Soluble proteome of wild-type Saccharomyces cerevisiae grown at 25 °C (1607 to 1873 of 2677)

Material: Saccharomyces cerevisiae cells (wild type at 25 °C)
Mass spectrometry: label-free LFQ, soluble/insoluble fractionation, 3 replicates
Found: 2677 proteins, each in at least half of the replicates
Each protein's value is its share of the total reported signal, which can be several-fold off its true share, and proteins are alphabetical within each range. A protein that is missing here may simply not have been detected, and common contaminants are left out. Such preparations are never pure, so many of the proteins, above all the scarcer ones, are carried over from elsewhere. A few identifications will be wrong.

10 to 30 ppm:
symbol,protein_name,annotated_in
ABD1,mRNA cap guanine-N(7) methyltransferase,nucleus
ABF1,ARS-binding factor 1,nucleus
ACH1,Acetyl-CoA hydrolase,cytoplasm
ADD37,Alpha1-proteinase inhibitor-degradation deficient protein 37,cytoplasm
ADD66,Proteasome assembly chaperone 2,cytoplasm
ADH5,Alcohol dehydrogenase 5,cytoplasm
AIM18,"Altered inheritance of mitochondria protein 18, mitochondrial",mitochondrion
ALR1,Magnesium transporter ALR1,cell membrane
ANR2,Uncharacterized protein ANR2,lipid droplet
APA2,"Diadenosine 5',5'''-P1,P4-tetraphosphate phosphorylase 2",cytoplasm and nucleus
APM3,AP-3 complex subunit mu,Golgi and cytoplasmic vesicle membrane
APS3,AP-3 complex subunit sigma,Golgi and cytoplasmic vesicle membrane
ARP8,Actin-like protein ARP8,nucleus and cytoplasm
ASG1,Activator of stress genes 1,nucleus
ATE1,Arginyl-tRNA--protein transferase 1,cytoplasm
ATG19,Autophagy-related protein 19,preautophagosomal structure membrane
AYR1,NADPH-dependent 1-acyldihydroxyacetone phosphate reductase,lipid droplet and mitochondrion
BET4,Geranylgeranyl transferase type-2 subunit alpha,
BNI5,Bud neck protein 5,cytoplasm and bud neck
BOL2,BolA-like protein 2,cytoplasm and nucleus
BUB3,Spindle assembly checkpoint protein BUB3,nucleus and chromosome
BUD17,Putative pyridoxal kinase BUD17,cytoplasm and nucleus
BZZ1,Protein BZZ1,cytoplasm and cytoskeleton
CAC2,Chromatin assembly factor 1 subunit B,nucleus
CDC42,Cell division control protein 42,cell membrane
CDC53,Cell division control protein 53,cytoplasm and nucleus
CDC8,Thymidylate kinase,
CHD1,Chromo domain-containing protein 1,nucleus
CIA1,Cytosolic iron-sulfur protein assembly protein 1,cytoplasm and nucleus
CKA1,Casein kinase II subunit alpha,
CLP1,mRNA cleavage and polyadenylation factor CLP1,nucleus
CMC1,COX assembly mitochondrial protein,mitochondrion
CNA1,Serine/threonine-protein phosphatase 2B catalytic subunit A1,
COX12,"Cytochrome c oxidase subunit 12, mitochondrial",mitochondrion
COY1,Protein CASP,Golgi
CRH1,Congo red hypersensitive protein 1,secreted and cell wall
CST6,ATF/CREB activator 2,nucleus
CTF18,Chromosome transmission fidelity protein 18,nucleus
DBF2,Cell cycle protein kinase DBF2,cytoplasm and cytoskeleton
DBP8,ATP-dependent RNA helicase DBP8,nucleus and nucleolus
DCS2,Inactive diphosphatase DCS2,cytoplasm and perinuclear region
DIG1,Down-regulator of invasive growth 1,nucleus
DPB4,DNA polymerase epsilon subunit D,nucleus
DPH1,2-(3-amino-3-carboxypropyl)histidine synthase subunit 1,cytoplasm
DSE4,"Glucan endo-1,3-beta-D-glucosidase 1",secreted and cell wall
DTD1,D-aminoacyl-tRNA deacylase,cytoplasm
EMC1,ER membrane protein complex subunit 1,endoplasmic reticulum
ENT2,Epsin-2,cytoplasm and membrane
ERV1,Mitochondrial FAD-linked sulfhydryl oxidase ERV1,mitochondrion
EXO84,Exocyst complex component EXO84,cytoplasmic vesicle and secretory vesicle
FET3,Iron transport multicopper oxidase FET3,cell membrane
FIP1,Pre-mRNA polyadenylation factor FIP1,nucleus
FOL2,GTP cyclohydrolase 1,
GCG1,Glutathione-specific gamma-glutamylcyclotransferase,cytoplasm and nucleus
GEA2,ARF guanine-nucleotide exchange factor 2,cytoplasm and cytosol
GEP7,"Genetic interactor of prohibitin 7, mitochondrial",mitochondrion
GFD1,mRNA transport factor GFD1,cytoplasm and nucleus
GGA1,ADP-ribosylation factor-binding protein GGA1,Golgi
GIP3,GLC7-interacting protein 3,cytoplasm and endoplasmic reticulum
GIS1,Transcriptional activator/repressor GIS1,nucleus
GLC3,"1,4-alpha-glucan-branching enzyme",cytoplasm
GLE2,mRNA export factor GLE2,nucleus and nuclear pore complex
GPN2,GPN-loop GTPase 2,cytoplasm
GPX2,Glutathione peroxidase-like peroxiredoxin 2,cytoplasm and nucleus
GRH1,GRASP65 homolog protein 1,cytoplasm and Golgi
GRX3,Monothiol glutaredoxin-3,
HAA1,Transcriptional activator HAA1,nucleus
HAL5,Serine/threonine-protein kinase HAL5,
HEM15,"Ferrochelatase, mitochondrial",mitochondrion
HFD1,Fatty aldehyde dehydrogenase HFD1,lipid droplet and mitochondrion
HPR1,THO complex subunit HPR1,nucleus
HRK1,Serine/threonine-protein kinase HRK1,cytoplasm
HSM3,DNA mismatch repair protein HSM3,cytoplasm
HXT3,Low-affinity glucose transporter HXT3,membrane
IES5,Ino eighty subunit 5,nucleus
IKI1,Elongator complex protein 5,cytoplasm and nucleus
IMG2,Large ribosomal subunit protein mL49,mitochondrion
INO80,Chromatin-remodeling ATPase INO80,nucleus
IWR1,RNA polymerase II nuclear localization protein IWR1,cytoplasm and nucleus
JAC1,"J-type co-chaperone JAC1, mitochondrial",mitochondrion
KAP114,Importin subunit beta-5,cytoplasm and nucleus
KSP1,Serine/threonine-protein kinase KSP1,nucleus
LCP5,U3 small nucleolar ribonucleoprotein protein LCP5,nucleus and nucleolus
LOS1,Exportin-T,nucleus and cytoplasm
LSM1,LSM1-LSM7 complex subunit LSM1,nucleus and cytoplasm
LSM2,LSM complex subunit LSM2,nucleus and nucleolus
MAK3,N-alpha-acetyltransferase 30,cytoplasm and nucleus
MCT1,"Malonyl CoA-acyl carrier protein transacylase, mitochondrial",mitochondrion
MCX1,"ATP-dependent clpX-like chaperone, mitochondrial",mitochondrion
MDM38,Mitochondrial distribution and morphology protein 38,mitochondrion
MET14,Adenylyl-sulfate kinase,
MIC19,MICOS complex subunit MIC19,mitochondrion
MIX14,Mitochondrial intermembrane space cysteine motif-containing protein MIX14,mitochondrion
MOB1,DBF2 kinase activator protein MOB1,cytoplasm and nucleus
MOG1,Nuclear import protein MOG1,nucleus
MON2,Protein MON2,Golgi
MOT2,General negative regulator of transcription subunit 4,cytoplasm and nucleus
MRF1,"Peptide chain release factor 1, mitochondrial",mitochondrion
MRP13,Small ribosomal subunit protein mS27,mitochondrion
MRP20,Large ribosomal subunit protein uL23m,mitochondrion
MRP4,Small ribosomal subunit protein uS2m,mitochondrion
MRP7,Large ribosomal subunit protein bL27m,mitochondrion
MRPL17,Large ribosomal subunit protein mL46,mitochondrion
MRPL35,Large ribosomal subunit protein mL38,mitochondrion
MRPL37,Large ribosomal subunit protein mL54,mitochondrion
MRPL4,Large ribosomal subunit protein uL29m,mitochondrion
MRPL7,Large ribosomal subunit protein uL5m,mitochondrion
MRPL8,Large ribosomal subunit protein bL17m,mitochondrion
MRPS5,Small ribosomal subunit protein uS5m,mitochondrion
MSH2,DNA mismatch repair protein MSH2,nucleus
MSN5,Protein MSN5,
MUM2,Protein MUM2,cytoplasm and nucleus
MVP1,Sorting nexin MVP1,cytoplasm and endosome membrane
MYO1,Myosin-1,
MYO3,Myosin-3,cytoplasm and cytoskeleton
NAF1,H/ACA ribonucleoprotein complex non-core subunit NAF1,nucleus
NAM9,Small ribosomal subunit protein uS4m,mitochondrion
NBP35,Cytosolic Fe-S cluster assembly factor NBP35,cytoplasm and nucleus
NCP1,NADPH--cytochrome P450 reductase,endoplasmic reticulum and mitochondrion
NCS6,Cytoplasmic tRNA 2-thiolation protein 1,cytoplasm and mitochondrion
NOP15,Ribosome biogenesis protein 15,cytoplasm and nucleus
NTA1,Protein N-terminal amidase,
NUP116,Nucleoporin NUP116/NSP116,nucleus and nuclear pore complex
NUP192,Nucleoporin NUP192,nucleus and nuclear pore complex
NUP49,Nucleoporin NUP49/NSP49,nucleus and nuclear pore complex
NUP82,Nucleoporin NUP82,nucleus and nuclear pore complex
NUP84,Nucleoporin NUP84,nucleus and nuclear pore complex
OSH2,Oxysterol-binding protein homolog 2,cell membrane and endoplasmic reticulum
PAR32,Protein PAR32,cytoplasm
PBR1,Uncharacterized oxidoreductase YNL181W,endoplasmic reticulum
PCT1,Choline-phosphate cytidylyltransferase,membrane
PDC2,Protein PDC2,
PDC5,Pyruvate decarboxylase isozyme 2,cytoplasm and nucleus
PDR17,Phosphatidylinositol transfer protein PDR17,cytoplasm and microsome
PDS5,Sister chromatid cohesion protein PDS5,nucleus
PHO85,Cyclin-dependent protein kinase PHO85,cytoplasm and nucleus
POL1,DNA polymerase alpha catalytic subunit A,nucleus
POL31,DNA polymerase delta small subunit,nucleus
PPH22,Serine/threonine-protein phosphatase PP2A-2 catalytic subunit,
PPN1,Endopolyphosphatase,vacuole and cytoplasm
PSP2,Protein PSP2,cytoplasm and p-body
PTC5,"[Pyruvate dehydrogenase [acetyl-transferring]]-phosphatase 1, mitochondrial",mitochondrion
PTC7,"Protein phosphatase 2C homolog 7, mitochondrial",mitochondrion
PTK2,Serine/threonine-protein kinase PTK2/STK2,nucleus and cytoplasm
PUF3,mRNA-binding protein PUF3,mitochondrion and cytoplasm
PUF4,Pumilio homology domain family member 4,
PWP2,Periodic tryptophan protein 2,nucleus and nucleolus
PYC1,Pyruvate carboxylase 1,cytoplasm
QCR6,"Cytochrome b-c1 complex subunit 6, mitochondrial",mitochondrion
QCR7,"Cytochrome b-c1 complex subunit 7, mitochondrial",mitochondrion
RAS2,Ras-like protein 2,cell membrane
REH1,Cytoplasmic 60S subunit biogenesis factor REH1,cytoplasm
REP1,Partitioning protein REP1,nucleus
REP2,Partitioning protein REP2,nucleus
REX4,RNA exonuclease 4,nucleus
RFC1,Replication factor C subunit 1,nucleus
RFC4,Replication factor C subunit 4,nucleus
RFC5,Replication factor C subunit 5,nucleus
RGA2,Rho-type GTPase-activating protein 2,
RKM1,Ribosomal lysine N-methyltransferase 1,cytoplasm and nucleus
RMD9,"RNA-binding protein RMD9, mitochondrial",mitochondrion
RNT1,Ribonuclease 3,
ROT2,Glucosidase 2 subunit alpha,endoplasmic reticulum
RPB11,DNA-directed RNA polymerase II subunit RPB11,nucleus
RPB3,DNA-directed RNA polymerase II subunit RPB3,nucleus
RPC34,DNA-directed RNA polymerase III subunit RPC6,nucleus
RPL13A,Large ribosomal subunit protein eL13A,cytoplasm
RPO26,"DNA-directed RNA polymerases I, II, and III subunit RPABC2",cytoplasm and nucleus
RPS9A,Small ribosomal subunit protein uS4A,cytoplasm and nucleus
RRP7,Ribosomal RNA-processing protein 7,nucleus and nucleolus
RSC2,Chromatin structure-remodeling complex subunit RSC2,nucleus
RSC4,Chromatin structure-remodeling complex subunit RSC4,nucleus
RSC58,Chromatin structure-remodeling complex protein RSC58,nucleus
RSM10,Small ribosomal subunit protein uS10m,mitochondrion
RSM23,Small ribosomal subunit protein mS29,mitochondrion
RSM24,Small ribosomal subunit protein mS35,mitochondrion
RSM25,Small ribosomal subunit protein mS23,mitochondrion
RSM28,Small ribosomal subunit protein mS46,mitochondrion
RTF1,RNA polymerase-associated protein RTF1,nucleus and nucleoplasm
RTG1,Retrograde regulation protein 1,nucleus
RTN2,Reticulon-like protein 2,endoplasmic reticulum
RTS1,Serine/threonine-protein phosphatase 2A 56 kDa regulatory subunit delta isoform,cytoplasm and nucleus
RTT106,Histone chaperone RTT106,nucleus and chromosome
SAS4,Something about silencing protein 4,nucleus
SCO1,"Protein SCO1, mitochondrial",mitochondrion
SDH5,"Succinate dehydrogenase assembly factor 2, mitochondrial",mitochondrion
SDT1,Suppressor of disruption of TFIIS,
SEG1,Eisosome protein SEG1,cell membrane
SEN1,Helicase SEN1,nucleus
SFH5,Phosphatidylinositol transfer protein SFH5,cytoplasm and endoplasmic reticulum
SGD1,Suppressor of glycerol defect protein 1,nucleus and nucleolus
SHE10,Outer spore wall assembly protein SHE10,mitochondrion
SHQ1,Protein SHQ1,nucleus
SIN3,Transcriptional regulatory protein SIN3,nucleus
SIS2,Phosphopantothenoylcysteine decarboxylase subunit SIS2,nucleus and cytoplasm
SIW14,Inositol diphosphatase SIW14,cytoplasm
SKI2,Antiviral helicase SKI2,cytoplasm
SKI6,Exosome complex component SKI6,cytoplasm and nucleus
SKY1,Serine/threonine-protein kinase SKY1,
SLF1,Protein SLF1,
SLH1,RQC trigger complex helicase SLH1,cytoplasm and cytosol
SMD1,Small nuclear ribonucleoprotein Sm D1,nucleus and cytoplasm
SPB4,ATP-dependent rRNA helicase SPB4,nucleus and nucleolus
SPC19,DASH complex subunit SPC19,nucleus and cytoplasm
SPC24,Kinetochore protein SPC24,nucleus and chromosome
SRN2,Protein SRN2,cytoplasm and endosome
SRP101,Signal recognition particle receptor subunit alpha homolog,endoplasmic reticulum
SSU72,RNA polymerase II subunit A C-terminal domain phosphatase SSU72,nucleus
STB3,Protein STB3,cytoplasm
SUC2,Invertase 2,cytoplasm and secreted
SUN4,Probable secreted beta-glucosidase SUN4,secreted and cell wall
SUS1,SAGA complex subunit SUS1,nucleus and nucleoplasm
TAF12,SAGA complex/transcription factor TFIID complex subunit TAF12,nucleus
TBF1,Protein TBF1,nucleus and chromosome
TCA17,TRAPP-associated protein TCA17,Golgi
TCB3,Tricalbin-3,cell membrane and endoplasmic reticulum
TCO89,Target of rapamycin complex 1 subunit TCO89,cell membrane and vacuole
TDA10,Probable ATP-dependent kinase TDA10,cytoplasm and nucleus
TDP1,Tyrosyl-DNA phosphodiesterase 1,nucleus
TFG1,Transcription initiation factor IIF subunit alpha,nucleus
TIM44,Mitochondrial import inner membrane translocase subunit TIM44,mitochondrion
TMC1,AN1-type zinc finger protein TMC1,nucleus
TOH1,"Probable circularly permuted 1,3-beta-glucanase YJL171C",cell membrane
TOP2,DNA topoisomerase 2,nucleus
TPT1,tRNA 2'-phosphotransferase,
TRS31,Trafficking protein particle complex subunit 31,Golgi and endoplasmic reticulum
TRZ1,Ribonuclease Z,cytoplasm and nucleus
UBC7,Ubiquitin-conjugating enzyme E2 7,endoplasmic reticulum
URB2,Nucleolar pre-ribosomal-associated protein 2,nucleus and nucleolus
USO1,Intracellular protein transport protein USO1,cytoplasm and cytoskeleton
UTP6,U3 small nucleolar RNA-associated protein 6,nucleus and nucleolus
UTP7,U3 small nucleolar RNA-associated protein 7,nucleus and nucleolus
VHR2,Transcription factor VHR2,nucleus
VHS2,Protein VHS2,cytoplasm
VPS27,Vacuolar protein sorting-associated protein 27,endosome membrane
VPS5,Vacuolar protein sorting-associated protein 5,cytoplasm and Golgi
VPS60,Vacuolar protein-sorting-associated protein 60,endosome membrane and vacuole
VPS75,Vacuolar protein sorting-associated protein 75,nucleus
VPS9,Vacuolar protein sorting-associated protein 9,cytoplasm
VTI1,t-SNARE VTI1,prevacuolar compartment membrane and Golgi
WBP1,Dolichyl-diphosphooligosaccharide--protein glycosyltransferase subunit WBP1,endoplasmic reticulum
WHI2,Growth regulation protein,
XKS1,Xylulose kinase,cytoplasm
YBR197C,Uncharacterized protein YBR197C,
YBR259W,Uncharacterized protein YBR259W,
YCK2,Casein kinase I homolog 2,cell membrane
YCP4,Flavoprotein-like protein YCP4,cytoplasm and membrane raft
YDR061W,Uncharacterized ABC transporter ATP-binding protein YDR061W,mitochondrion
YER034W,Uncharacterized protein YER034W,
YFH7,ATP-dependent kinase YFH7,
YFR016C,Uncharacterized protein YFR016C,
YGL082W,Uncharacterized protein YGL082W,cytoplasm and nucleus
YGR250C,Uncharacterized RNA-binding protein YGR250C,
YHM2,Citrate/oxoglutarate carrier protein,mitochondrion
YHR112C,Uncharacterized trans-sulfuration enzyme YHR112C,
YIL108W,Putative zinc metalloproteinase YIL108W,cytoplasm
YKL069W,Free methionine-R-sulfoxide reductase,cytoplasm and nucleus
YKR018C,IML2-like protein YKR018C,cytoplasm and nucleus
YKR070W,Mitochondrial hydrolase YKR070W,mitochondrion
YLR225C,Uncharacterized SVF1-like protein YLR225C,cytoplasm
YLR413W,Cell membrane protein YLR413W,cell membrane
YME1,Mitochondrial inner membrane i-AAA protease supercomplex subunit YME1,mitochondrion
YMR102C,WD repeat-containing protein YMR102C,
YMR196W,Uncharacterized protein YMR196W,
YPI1,Type 1 phosphatases regulator YPI1,nucleus
YPR127W,Putative pyridoxal reductase,cytoplasm and nucleus
ZIM17,Mitochondrial protein import protein ZIM17,mitochondrion